# Mus musculus Mettl9 (Protein-L-histidine N-pros-methyltransferase)

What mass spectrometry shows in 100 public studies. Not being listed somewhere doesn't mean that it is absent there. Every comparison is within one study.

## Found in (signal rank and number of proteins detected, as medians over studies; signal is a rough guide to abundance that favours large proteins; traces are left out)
* MIN6 cells [no. 830 of 8300 (1 study)]
* subcutaneous adipose tissue [no. 1800 of 8700 (1 study)]
* Hoxb8-derived neutrophils [no. 1200 of 3900 (1 study)]
* bone marrow neutrophils [no. 1300 of 4000 (3 studies, 570 to 1400)]
* visceral adipose tissue [no. 2300 of 8700 (1 study)]
* spermatogonia [no. 2200 of 7300 (1 study)]
* lung neutrophils [no. 1700 of 4200 (1 study)]
* blood myeloid cells [no. 2200 of 6000 (1 study)]
* brown adipose tissue [no. 2900 of 7900 (1 study)]
* gonadal white adipocytes [no. 3200 of 7600 (1 study)]
* cardiomyocytes [no. 2800 of 5500 (1 study)]
* NSC-34 cells [no. 3200 of 6300 (1 study)]
* calvaria [no. 2700 of 4600 (1 study)]
* astrocytes [no. 3300 of 6800 (2 studies, 3200 to 3400)]
* spinal cord stem cell cultures [no. 2900 of 4900 (1 study)]
* forearm bone [no. 3300 of 6400 (1 study)]
* Hepa 1-6 cells [no. 3600 of 7800 (1 study)]
* small intestine epithelium [no. 3000 of 4900 (1 study)]
* hippocampus [no. 3700 of 7200 (2 studies, 3600 to 3800)]
* pelvis [no. 3400 of 6100 (1 study)]
* gonadal adipose tissue [no. 3500 of 6400 (1 study)]
* left ventricle [no. 3100 of 5000 (2 studies, 2500 to 3700)]
* cortical neurons [no. 3500 of 6000 (3 studies, 2700 to 4100)]
* femur [no. 3600 of 6200 (1 study)]
* cortex [no. 3700 of 6700 (1 study)]
* intestinal epithelial cells [no. 3900 of 7300 (1 study)]
* heart [no. 3400 of 5500 (7 studies, 3000 to 4400)]
* colon epithelial cells [no. 4000 of 7700 (1 study)]
* bone marrow [no. 4000 of 7600 (2 studies, 3800 to 4200)]
* epididymal white adipose tissue [no. 3700 of 6200 (3 studies, 3000 to 4000)]
* kidney tubules [no. 3700 of 6100 (2 studies, 3600 to 3800)]
* brain endothelial cells [no. 4100 of 7200 (1 study)]
* cortical astrocytes [no. 3900 of 6500 (1 study)]
* MEF cells [no. 3400 of 5100 (1 study)]
* fibroblasts [no. 4300 of 7900 (1 study)]
* pancreas [no. 4200 of 7400 (2 studies, 3200 to 5200)]
* colon epithelium (Mus musculus with Citrobacter rodentium) [no. 3900 of 6300 (1 study)]
* paw skin [no. 4100 of 6900 (2 studies, 3800 to 4500)]
* C2C12 cells [no. 4200 of 7200 (1 study)]
* stomach [no. 4400 of 7700 (1 study)]
* primary myoblasts [no. 3900 of 6000 (1 study)]
* hippocampal neurons [no. 4400 of 7300 (2 studies, 3800 to 4900)]
* mammary xenograft tumor (Homo sapiens with Mus musculus) [no. 4600 of 8100 (1 study)]
* subcutaneous white adipose tissue [no. 4400 of 7100 (2 studies, 3700 to 5000)]
* pancreatic islets [no. 4800 of 8500 (2 studies, 4100 to 5500)]
* brain [no. 4500 of 7400 (3 studies, 3100 to 4700)]
* embryo head [no. 4600 of 7400 (1 study)]
* kidney [no. 4600 of 7100 (6 studies, 3400 to 5300)]
* tenocytes [no. 4300 of 6200 (1 study)]
* embryonic fibroblasts [no. 4600 of 6900 (8 studies, middle half 3700 to 4800)]
* liver [no. 4600 of 7100 (13 studies, middle half 3100 to 5400)]
* anterior presomitic mesoderm [no. 5000 of 7500 (1 study)]
* somites [no. 5000 of 7500 (1 study)]
* colon [no. 5400 of 8800 (3 studies, 1500 to 5900)]
* IMG microglial cells [no. 5300 of 8300 (1 study)]
* B16-F10 cells [no. 5100 of 7400 (1 study)]
* ovary [no. 5500 of 7900 (1 study)]
* primary neurons [no. 6000 of 9200 (1 study)]
* hepatoma cells [no. 5800 of 8600 (1 study)]
* dorsal root ganglion [no. 6000 of 8800 (2 studies, 5300 to 6700)]
* lung [no. 6400 of 9100 (3 studies, 5800 to 6600)]
* glomeruli [no. 6800 of 9700 (1 study)]

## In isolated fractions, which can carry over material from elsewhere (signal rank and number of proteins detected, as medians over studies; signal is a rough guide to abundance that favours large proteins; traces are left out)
* bone marrow, membranes [no. 2700 of 8900 (1 study)]

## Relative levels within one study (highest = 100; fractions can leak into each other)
* kidney 100, subcutaneous white adipose tissue 33, gonadal adipose tissue 33, bone marrow 29, down to liver 12
* fractions of neural stem cells: whole 100, nucleus 88, cytosol 50

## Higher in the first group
* mouse C2C12 myoblast cells | Psme3 siRNA vs control luciferase siRNA | 1.6x (n=2)
* mouse embryonic stem cell-derived gastruloids | 120 h vs 0 h | quantified only in 120 h (n=3)
* mouse embryonic stem cell-derived gastruloids | 96 h vs 0 h | quantified only in 96 h (n=3)
* neutrophils differentiated from mouse Hoxb8 cells for 4 days vs mouse Hoxb8 cell-derived progenitors, before differentiation | day 4 neutrophils vs day 0 progenitors, control cells | quantified only in d4 control (n=3)
* kidney of 21-month-old male C57BL/6J mice | young plasma sEV injection vs PBS injection | 1.4x (n=4)
* cytoplasmic fraction of livers from 3-month-old C57BL/6 mice | hepatocyte-specific Atg7 knockout vs control | 6.5x
* quiescent primary lung fibroblasts from mice, grown to confluence in culture | 32 °C vs 37 °C, both in 350 mOsm/l medium | 1.4x (n=2)
* sorted male germ cells from mouse testis | zygotene vs leptotene spermatocytes | quantified only in Zygotene (n=3)

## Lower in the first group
* membrane fraction of bone marrow cells from INR leukemic mice co-cultured with bone marrow endothelial cells | Compound 27 Elovl1 inhibitor (7 days) vs vehicle | 1.6x (n=3)
* mouse embryonic fibroblasts and early iPSC colonies during reprogramming with Yamanaka factors | day 3 vs day 0 of reprogramming, CYLD-deficient | 1.8x (n=3)
* immortalized adult-derived mouse microglial (IMG) cells | LPS (24 h) vs untreated, in wild type cells | 1.5x (n=3)
* mouse macrophages in culture | Neisseria OMVs (50 µg/mL, 24 h) vs PBS | 1.9x (n=3)
* mouse embryonic fibroblast (MEF) cells | osmotic stress (sucrose 450 mosm/L, 24 h) vs control medium, both mock transfected | quantified only in mock control (n=5)
* allograft tumors of mouse melanoma cells grown in C57BL/6 mice | Ndufs4 knockout vs non-targeting control | 1.4x (n=4)